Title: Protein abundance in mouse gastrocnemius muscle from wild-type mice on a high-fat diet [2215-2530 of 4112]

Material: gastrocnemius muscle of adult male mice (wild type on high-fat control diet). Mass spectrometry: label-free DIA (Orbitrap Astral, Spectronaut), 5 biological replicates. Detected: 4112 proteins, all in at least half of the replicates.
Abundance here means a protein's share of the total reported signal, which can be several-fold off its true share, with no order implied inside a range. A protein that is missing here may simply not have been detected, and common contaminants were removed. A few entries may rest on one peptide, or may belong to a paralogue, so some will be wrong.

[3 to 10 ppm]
gene name,accession,name
2310061I04Rik,B8JJ69,RIKEN cDNA 2310061I04 gene
Abhd12,Q99LR1,Lysophosphatidylserine lipase ABHD12
Acsl6,Q91WC3,Long-chain-fatty-acid--CoA ligase 6
Actl6a,Q9Z2N8,Actin-like protein 6A
Actr10,Q9QZB7,Actin-related protein 10
Adck1,Q9D0L4,AarF domain-containing protein kinase 1
Add3,Q9QYB5,Gamma-adducin
Adprs,Q8CG72,ADP-ribosylhydrolase ARH3
Afg1l,Q3V384,AFG1-like ATPase
Akt1s1,Q9D1F4,Proline-rich AKT1 substrate 1
Akt2,Q60823,RAC-beta serine/threonine-protein kinase
Aldh3a2,P47740,Aldehyde dehydrogenase family 3 member A2
Alyref,O08583,THO complex subunit 4
Ambp,Q07456,Protein AMBP
Amotl2,Q8K371,Angiomotin-like protein 2
Amy1,P00687,Alpha-amylase 1
Ap2s1,P62743,AP-2 complex subunit sigma
Apoc2,Q05020,Apolipoprotein C-II
Arf6,P62331,ADP-ribosylation factor 6
Arhgdib,Q61599,Rho GDP-dissociation inhibitor 2
Arhgef1,Q61210,Rho guanine nucleotide exchange factor 1
Arl1,P61211,ADP-ribosylation factor-like protein 1
Arl2,Q9D0J4,ADP-ribosylation factor-like protein 2
Armc1,Q9D7A8,Armadillo repeat-containing protein 1
Asb13,Q8VBX0,Ankyrin repeat and SOCS box protein 13
Asb4,Q9WV71,Ankyrin repeat and SOCS box protein 4
Atg3,Q9CPX6,Ubiquitin-like-conjugating enzyme ATG3
Atg4a,Q8C9S8,Cysteine protease ATG4A
Atp6v0d1,P51863,V-type proton ATPase subunit d 1
Atp6v1c1,Q9Z1G3,V-type proton ATPase subunit C 1
Atp6v1f,Q9D1K2,V-type proton ATPase subunit F
Atp6v1g1,Q9CR51,V-type proton ATPase subunit G 1
Basp1,Q91XV3,Brain acid soluble protein 1
Bax,Q07813,Apoptosis regulator BAX
Brox,Q8K2Q7,BRO1 domain-containing protein BROX
Cacybp,Q9CXW3,Calcyclin-binding protein
Cadm4,Q8R464,Cell adhesion molecule 4
Cap1,P40124,Adenylyl cyclase-associated protein 1
Cbx3,P23198,Chromobox protein homolog 3
Ccdc127,Q3TC33,Coiled-coil domain-containing protein 127
Ccs,Q9WU84,Copper chaperone for superoxide dismutase
Cd151,O35566,CD151 antigen
Cd47,Q61735,Leukocyte surface antigen CD47
Cd55,Q61475,"Complement decay-accelerating factor, GPI-anchored"
Cd81,P35762,CD81 antigen
Chchd4,Q8VEA4,Mitochondrial intermembrane space import and assembly protein 40
Chmp5,Q9D7S9,Charged multivesicular body protein 5
Cirbp,P60824,Cold-inducible RNA-binding protein
Ckap5,A2AGT5,Cytoskeleton-associated protein 5
Clasp1,Q80TV8,CLIP-associating protein 1
Clint1,Q99KN9,Clathrin interactor 1
Clns1a,Q61189,Methylosome subunit pICln
Cmc1,Q9CPZ8,COX assembly mitochondrial protein homolog
Cnp,P16330,"2',3'-cyclic-nucleotide 3'-phosphodiesterase"
Coa6,Q8BGD8,Cytochrome c oxidase assembly factor 6 homolog
Cobll1,Q3UMF0,Cordon-bleu protein-like 1
Cope,O89079,Coatomer subunit epsilon
Coq4,Q8BGB8,"Ubiquinone biosynthesis protein COQ4 homolog, mitochondrial"
Coro1a,O89053,Coronin-1A
Coro1b,Q9WUM3,Coronin-1B
Coro1c,Q9WUM4,Coronin-1C
Coro7,Q9D2V7,Coronin-7
Cox6a1,P43024,"Cytochrome c oxidase subunit 6A1, mitochondrial"
Cpne3,Q8BT60,Copine-3
Cryl1,Q99KP3,Lambda-crystallin homolog
Ctsl,P06797,Procathepsin L
Ctsz,Q9WUU7,Cathepsin Z
Dazap1,Q9JII5,DAZ-associated protein 1
Dbnl,Q62418,Drebrin-like protein
Dcaf8,Q8N7N5,DDB1- and CUL4-associated factor 8
Ddrgk1,Q80WW9,DDRGK domain-containing protein 1
Dhrs7,Q9CXR1,Dehydrogenase/reductase SDR family member 7
Dhrs7b,Q99J47,Dehydrogenase/reductase SDR family member 7B
Dmac1,Q9CQ00,Distal membrane-arm assembly complex protein 1
Dmac2l,Q9CRA7,"ATP synthase subunit s, mitochondrial"
Dnajb2,Q9QYI5,DnaJ homolog subfamily B member 2
Dnajc19,Q9CQV7,Mitochondrial import inner membrane translocase subunit TIM14
Dnase1l1,Q9D7J6,Deoxyribonuclease-1-like 1
Drg1,P32233,Developmentally-regulated GTP-binding protein 1
Drg2,Q9QXB9,Developmentally-regulated GTP-binding protein 2
Dst,Q91ZU6,Dystonin
Eef1e1,Q9D1M4,Eukaryotic translation elongation factor 1 epsilon-1
Eepd1,Q3TGW2,Endonuclease/exonuclease/phosphatase family domain-containing protein 1
Efhd2,Q9D8Y0,EF-hand domain-containing protein D2
Efl1,Q8C0D5,Elongation factor-like GTPase 1
Eif1ax,Q8BMJ3,"Eukaryotic translation initiation factor 1A, X-chromosomal"
Eif2b1,Q99LC8,Translation initiation factor eIF2B subunit alpha
Eif2b4,Q61749,Translation initiation factor eIF2B subunit delta
Eif2b5,Q8CHW4,Translation initiation factor eIF2B subunit epsilon
Eif3m,Q99JX4,Eukaryotic translation initiation factor 3 subunit M
Emc10,Q3TAS6,ER membrane protein complex subunit 10
Emc2,Q9CRD2,ER membrane protein complex subunit 2
Eml4,Q3UMY5,Echinoderm microtubule-associated protein-like 4
Enpp4,Q8BTJ4,Bis(5'-adenosyl)-triphosphatase enpp4
Epn1,Q80VP1,Epsin-1
Eps15,P42567,Epidermal growth factor receptor substrate 15
Ewsr1,Q61545,RNA-binding protein EWS
F830016B08Rik,G3UWE2,Interferon-gamma-inducible GTPase Ifgga4 protein
Fam114a2,Q8VE88,Protein FAM114A2
FAM120A,Q6A0A9,Constitutive coactivator of PPAR-gamma-like protein 1
Fam98b,Q80VD1,Protein FAM98B
Fcgrt,Q61559,IgG receptor FcRn large subunit p51
Fem1aa,Q9Z2G1,Protein fem-1 homolog A-A
Fkbp2,P45878,Peptidyl-prolyl cis-trans isomerase FKBP2
Flot1,O08917,Flotillin-1
Fmo1,P50285,Flavin-containing monooxygenase 1
Fubp3,A2AJ72,Far upstream element (FUSE) binding protein 3
Fxyd6,Q9D164,FXYD domain-containing ion transport regulator 6
G6pdx,Q00612,Glucose-6-phosphate 1-dehydrogenase X
Gadd45gip1,Q9CR59,Large ribosomal subunit protein mL64
Gamt,O35969,Guanidinoacetate N-methyltransferase
Gatad1,Q920S3,GATA zinc finger domain-containing protein 1
Gclm,O09172,Glutamate--cysteine ligase regulatory subunit
Gde1,Q9JL56,Glycerophosphodiester phosphodiesterase 1
Gga1,Q8R0H9,ADP-ribosylation factor-binding protein GGA1
Gltp,Q9JL62,Glycolipid transfer protein
Gng11,P61953,Guanine nucleotide-binding protein G(I)/G(S)/G(O) subunit gamma-11
Gosr2,O35166,Golgi SNAP receptor complex member 2
Grsf1,Q8C5Q4,G-rich sequence factor 1
Gstt1,Q64471,Glutathione S-transferase theta-1
H2ax,P27661,Histone H2AX
Hbb-y,P02104,Hemoglobin subunit epsilon-Y2
Hddc2,Q3SXD3,5'-deoxynucleotidase HDDC2
Herc4,Q6PAV2,Probable E3 ubiquitin-protein ligase HERC4
Hikeshi,Q9DD02,Protein Hikeshi
Hint3,Q9CPS6,Adenosine 5'-monophosphoramidase HINT3
Hmbs,P22907,Porphobilinogen deaminase
Hmga1,P17095,High mobility group protein HMG-I/HMG-Y
Hnrnpf,Q9Z2X1,Heterogeneous nuclear ribonucleoprotein F
Hnrnph2,P70333,Heterogeneous nuclear ribonucleoprotein H2
Huwe1,Q7TMY8,E3 ubiquitin-protein ligase HUWE1
Igfbp5,Q07079,Insulin-like growth factor-binding protein 5
Igkv6-13,A0A075B5N7,Immunoglobulin kappa variable 6-13
Il1rap,Q61730,Interleukin-1 receptor accessory protein
Ipo4,Q8VI75,Importin-4
Itga6,Q61739,Integrin alpha-6
Itgb1bp2,Q9R000,Integrin beta-1-binding protein 2
Itih4,A6X935,"Inter alpha-trypsin inhibitor, heavy chain 4"
Lamtor2,Q9JHS3,Ragulator complex protein LAMTOR2
Larp1,Q6ZQ58,La-related protein 1
Lias,Q99M04,"Lipoyl synthase, mitochondrial"
Lin7c,O88952,Protein lin-7 homolog C
Lipe,P54310,Hormone-sensitive lipase
Lrrc57,Q9D1G5,Leucine-rich repeat-containing protein 57
Lsmem2,A0A571BE98,Leucine-rich single-pass membrane protein 2
Lyrm7,Q9DA03,Complex III assembly factor LYRM7
Maip1,Q8BHE8,"m-AAA protease-interacting protein 1, mitochondrial"
Mapk3,Q63844,Mitogen-activated protein kinase 3
Mast1,Q9R1L5,Microtubule-associated serine/threonine-protein kinase 1
Mdfic,Q8BX65,MyoD family inhibitor domain-containing protein
Mettl21c,Q8BLU2,Protein-lysine methyltransferase METTL21C
Mfap2,P55002,Microfibrillar-associated protein 2
Mfn1,Q811U4,Mitofusin-1
Mipep,A6H611,Mitochondrial intermediate peptidase
Mmgt1,Q8K273,ER membrane protein complex subunit 5
Mob4,Q6PEB6,MOB-like protein phocein
Mpp1,P70290,55 kDa erythrocyte membrane protein
Mrpl11,Q9CQF0,Large ribosomal subunit protein uL11m
Mrpl14,Q9D1I6,Large ribosomal subunit protein uL14m
Mrpl15,Q9CPR5,Large ribosomal subunit protein uL15m
Mrpl24,Q9CQ06,Large ribosomal subunit protein uL24m
Mrpl37,Q921S7,Large ribosomal subunit protein mL37
Mrpl39,Q9JKF7,Large ribosomal subunit protein mL39
Mrpl4,Q9DCU6,Large ribosomal subunit protein uL4m
Mrpl41,Q9CQN7,Large ribosomal subunit protein mL41
Mrpl43,Q99N89,Large ribosomal subunit protein mL43
Mrpl47,Q8K2Y7,Large ribosomal subunit protein uL29m
Mrpl50,Q8VDT9,Large ribosomal subunit protein mL50
Mrps12,O35680,Small ribosomal subunit protein uS12m
Mrps18b,Q99N84,Small ribosomal subunit protein mS40
Mrps2,Q924T2,Small ribosomal subunit protein uS2m
Mrps22,Q9CXW2,Small ribosomal subunit protein mS22
Mrps24,Q9CQV5,Small ribosomal subunit protein uS3m
Mrps26,Q80ZS3,Small ribosomal subunit protein mS26
Mrps30,Q9D0G0,Large ribosomal subunit protein mL65
Mrps5,Q99N87,Small ribosomal subunit protein uS5m
Mrps7,Q80X85,Small ribosomal subunit protein uS7m
Msrb2,Q78J03,"Methionine-R-sulfoxide reductase B2, mitochondrial"
Mtch1,Q791T5,Mitochondrial carrier homolog 1
Mterf2,Q8BKY8,"Transcription termination factor 2, mitochondrial"
Mtfr1l,Q9CWE0,Mitochondrial fission regulator 1-like
Mybbp1a,Q7TPV4,Myb-binding protein 1A
Mydgf,Q9CPT4,Myeloid-derived growth factor
Myo16,Q5DU14,Unconventional myosin-XVI
Myoc,O70624,Myocilin
Naa25,Q8BWZ3,"N-alpha-acetyltransferase 25, NatB auxiliary subunit"
Nbdy,A0A0N4SUI7,Negative regulator of P-body association
Ncam1,P13595,Neural cell adhesion molecule 1
Nck1,Q99M51,SH2/SH3 adapter protein Nck1
Ndrg1,Q62433,Protein NDRG1
Nes,Q6P5H2,Nestin
Neu2,Q9JMH3,Sialidase-2
Nfib,P97863,Nuclear factor 1 B-type
Nhlrc2,Q8BZW8,NHL repeat-containing protein 2
Npc2,Q9Z0J0,NPC intracellular cholesterol transporter 2
Nsdhl,Q9R1J0,"Sterol-4-alpha-carboxylate 3-dehydrogenase, decarboxylating"
Nudcd2,Q9CQ48,NudC domain-containing protein 2
Nudt4,Q8R2U6,Diphosphoinositol polyphosphate phosphohydrolase 2
Pak2,Q8CIN4,Serine/threonine-protein kinase PAK 2
Parp3,Q3ULW8,Protein mono-ADP-ribosyltransferase PARP3
Parva,Q9EPC1,Alpha-parvin
Parvb,Q9ES46,Beta-parvin
Pcmtd1,P59913,Protein-L-isoaspartate O-methyltransferase domain-containing protein 1
Pdcd2,P46718,Programmed cell death protein 2
Pdxp,P60487,Chronophin
Pea15,Q62048,Astrocytic phosphoprotein PEA-15
Pex14,Q9R0A0,Peroxisomal membrane protein PEX14
Pggt1b,Q8BUY9,Geranylgeranyl transferase type-1 subunit beta
Pgk2,P09041,Phosphoglycerate kinase 2
Pgrmc1,O55022,Membrane-associated progesterone receptor component 1
Pigs,Q6PD26,GPI-anchor transamidase component PIGS
Pkig,O70139,cAMP-dependent protein kinase inhibitor gamma
Plpp3,Q99JY8,Phospholipid phosphatase 3
Plpp7,Q91WB2,Inactive phospholipid phosphatase 7
Pnpo,Q91XF0,Pyridoxine-5'-phosphate oxidase
Pnpt1,Q8K1R3,"Polyribonucleotide nucleotidyltransferase 1, mitochondrial"
Poldip2,Q91VA6,Polymerase delta-interacting protein 2
Pon1,P52430,Serum paraoxonase/arylesterase 1
Ppp6r3,Q922D4,Serine/threonine-protein phosphatase 6 regulatory subunit 3
Prg4,Q9JM99,Proteoglycan 4
Prmt5,Q8CIG8,Protein arginine N-methyltransferase 5
Prpsap2,Q8R574,Phosphoribosyl pyrophosphate synthase-associated protein 2
Prrc1,Q3UPH1,Protein PRRC1
Psmf1,Q8BHL8,Proteasome inhibitor PI31 subunit
Psph,Q99LS3,Phosphoserine phosphatase
Ptp4a2,O70274,Protein tyrosine phosphatase type IVA 2
Puf60,Q3UEB3,Poly(U)-binding-splicing factor PUF60
Pxn,Q8VI36,Paxillin
Qrsl1,Q9CZN8,"Glutamyl-tRNA(Gln) amidotransferase subunit A, mitochondrial"
Rabep1,O35551,Rab GTPase-binding effector protein 1
Ralb,Q9JIW9,Ras-related protein Ral-B
Rap2c,Q8BU31,Ras-related protein Rap-2c
Rbm8a,Q9CWZ3,RNA-binding protein 8A
Rbp4,Q00724,Retinol-binding protein 4
Rdh13,Q8CEE7,Retinol dehydrogenase 13
Rdh14,Q9ERI6,Retinol dehydrogenase 14
Reep1,Q8BGH4,Receptor expression-enhancing protein 1
Rfk,Q8CFV9,Riboflavin kinase
Rheb,Q921J2,GTP-binding protein Rheb
Rhog,P84096,Rho-related GTP-binding protein RhoG
Rhot1,Q8BG51,Mitochondrial Rho GTPase 1
Rilpl1,Q9JJC6,RILP-like protein 1
Rragd,Q7TT45,Ras-related GTP-binding protein D
Ruvbl2,Q9WTM5,RuvB-like 2
Sbds,P70122,Ribosome maturation protein SBDS
Scarb2,O35114,Lysosome membrane protein 2
Sco1,Q5SUC9,"Protein SCO1 homolog, mitochondrial"
Sdhaf1,Q3U276,"Succinate dehydrogenase assembly factor 1, mitochondrial"
Sdhaf4,Q8BTE0,"Succinate dehydrogenase assembly factor 4, mitochondrial"
Sec31b,Q3TZ89,Protein transport protein Sec31B
Sec61g,P60060,Protein transport protein Sec61 subunit gamma
Selenof,Q9ERR7,Selenoprotein F
Selenow,P63300,Selenoprotein W
Serpine2,Q07235,Glia-derived nexin
Serping1,P97290,Plasma protease C1 inhibitor
Sf3b2,Q3UJB0,Splicing factor 3B subunit 2
Sf3b6,P59708,Splicing factor 3B subunit 6
Sh3bgrl,Q9JJU8,Adapter Sh3bgrl
Sh3bp1,P55194,SH3 domain-binding protein 1
Slc25a22,Q9D6M3,Mitochondrial glutamate carrier 1
Slc25a42,Q8R0Y8,Mitochondrial coenzyme A transporter SLC25A42
Smoc2,Q8CD91,SPARC-related modular calcium-binding protein 2
Snap29,Q9ERB0,Synaptosomal-associated protein 29
Snf8,Q9CZ28,Vacuolar-sorting protein SNF8
Snrnp70,Q62376,U1 small nuclear ribonucleoprotein 70 kDa
Snrpb/Snrpn,P27048,Small nuclear ribonucleoprotein-associated protein B
Sntb1,Q99L88,Beta-1-syntrophin
Snx6,Q6P8X1,Sorting nexin-6
Sparc,P07214,SPARC
Spg7,Q3ULF4,Mitochondrial inner membrane m-AAA protease component paraplegin
Srp14,P16254,Signal recognition particle 14 kDa protein
Srp54,P14576,Signal recognition particle subunit SRP54
Srsf2,Q62093,Serine/arginine-rich splicing factor 2
Srsf3,P84104,Serine/arginine-rich splicing factor 3
Steap4,Q923B6,Metalloreductase STEAP4
Stk38,Q91VJ4,Serine/threonine-protein kinase 38
Stx12,Q9ER00,Syntaxin-12
Svip,Q3UZP4,Small VCP/p97-interacting protein
Syap1,Q9D5V6,Synapse-associated protein 1
Syne1,Q6ZWR6,Nesprin-1
Tamm41,Q3TUH1,"Phosphatidate cytidylyltransferase, mitochondrial"
Tango2,P54797,Transport and Golgi organization 2 homolog
Tbc1d1,Q60949,TBC1 domain family member 1
Tbrg4,Q91YM4,FAST kinase domain-containing protein 4
Tceal5,Q8CCT4,Transcription elongation factor A protein-like 5
Tefm,Q5SSK3,"Transcription elongation factor, mitochondrial"
Tha1,Q6XPS7,L-threonine aldolase
Thbs1,P35441,Thrombospondin-1
Timm10b,Q9WV96,Mitochondrial import inner membrane translocase subunit Tim10 B
Tmed2,Q9R0Q3,Transmembrane emp24 domain-containing protein 2
Tmem177,Q8BPE4,Transmembrane protein 177
Tmem186,Q9CR76,Transmembrane protein 186
Tmem256,Q5F285,Transmembrane protein 256
Tmt1a,Q8C6B0,Methyltransferase like 7A1
Tnmd,Q9EP64,Tenomodulin
Tomm34,Q9CYG7,Mitochondrial import receptor subunit TOM34
Tor1b,Q9ER41,Torsin-1B
Trim28,Q62318,Transcription intermediary factor 1-beta
Ttc19,Q8CC21,"Tetratricopeptide repeat protein 19, mitochondrial"
Ttc27,Q8CD92,Tetratricopeptide repeat protein 27
Ttll12,Q3UDE2,Tubulin--tyrosine ligase-like protein 12
Tubb4a,Q9D6F9,Tubulin beta-4A chain
Uap1l1,Q3TW96,UDP-N-acetylhexosamine pyrophosphorylase-like protein 1
Ubap2l,Q80X50,Ubiquitin-associated protein 2-like
Ube2f,Q9CY34,NEDD8-conjugating enzyme UBE2F
Ubqln2,Q9QZM0,Ubiquilin-2
Ubr1,O70481,E3 ubiquitin-protein ligase UBR1
Ubr3,Q5U430,E3 ubiquitin-protein ligase UBR3
Uqcc4,Q6RUT7,Ubiquinol-cytochrome c reductase complex assembly factor 4
Usp2,O88623,Ubiquitin carboxyl-terminal hydrolase 2
Vcan,Q62059,Versican core protein
Vps26b,Q8C0E2,Vacuolar protein sorting-associated protein 26B
Wbp2,P97765,WW domain-binding protein 2
Wdr77,Q99J09,Methylosome protein WDR77
Zc3h15,Q3TIV5,Zinc finger CCCH domain-containing protein 15
Zng1,Q8VEH6,Zinc-regulated GTPase metalloprotein activator 1